## PC 18:0_20:4;O2

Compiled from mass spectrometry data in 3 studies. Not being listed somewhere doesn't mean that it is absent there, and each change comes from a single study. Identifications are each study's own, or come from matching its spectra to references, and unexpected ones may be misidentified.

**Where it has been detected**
* MDA-MB-231 cells (Homo sapiens)	1 study
* liver (Mus musculus)	1 study

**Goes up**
* human MDA-MB-231 breast cancer cells; 10 µM RSL3 vs DMSO, 4 h: 1.7x (n=3)
* human MDA-MB-231 breast cancer cells; 1 µM compound 1 (2 h) vs DMSO: 4.5x (n=3)
* human MDA-MB-231 breast cancer cells; 3 µM compound 1 (2 h) vs DMSO: 6.5x (n=3)
* human MDA-MB-231 breast cancer cells; 10 µM compound 1 (2 h) vs DMSO: 9.2x (n=3)
* human MDA-MB-231 breast cancer cells; 1 µM compound 2 (2 h) vs DMSO: 5x (n=3); this study has 2 more such comparisons

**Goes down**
* human MDA-MB-231 breast cancer cells; Zeb1 knockdown vs control shRNA, DMSO, 2 h: 14x (n=3)
* human MDA-MB-231 breast cancer cells; Zeb1 knockdown vs control shRNA, 1 µM RSL3, 2 h: 12x (n=3)
* human MDA-MB-231 breast cancer cells; RSL3 plus ferrostatin-1 vs RSL3 alone, 1 µM RSL3 for 2 h: 2.4x (n=3)